# Olfactory marker protein (Omp) in Mus musculus

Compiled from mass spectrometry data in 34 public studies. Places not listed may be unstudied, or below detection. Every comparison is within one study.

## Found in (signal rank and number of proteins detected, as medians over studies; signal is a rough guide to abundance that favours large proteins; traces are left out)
* olfactory bulb | no. 97 of 3600 (3 studies, 13 to 3400)
* forebrain | no. 500 of 4700 (2 studies, 330 to 680)
* cortex | no. 1100 of 4600 (2 studies, 330 to 1900)
* cerebrospinal fluid | no. 780 of 1500 (2 studies, 540 to 1000)
* brain | no. 1500 of 5300 (19 studies, middle half 850 to 2500)
* saliva | no. 1400 of 2200 (1 study)
* prefrontal cortex | no. 2900 of 5600 (2 studies, 2500 to 3400)
* hippocampus | no. 3000 of 4800 (3 studies, 2200 to 3100)
* liver | no. 6300 of 11000 (1 study)

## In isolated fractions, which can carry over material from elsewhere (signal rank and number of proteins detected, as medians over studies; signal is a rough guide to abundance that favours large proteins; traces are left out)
* brain, synaptic vesicles | no. 670 of 3100 (1 study)

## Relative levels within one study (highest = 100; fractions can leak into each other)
* brain 100, liver 18, kidney 11

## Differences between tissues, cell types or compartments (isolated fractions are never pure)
* kidney vs brain — Mus musculus — 9.6× lower (n=2)
* liver vs brain — Mus musculus — 5.7× lower (n=2)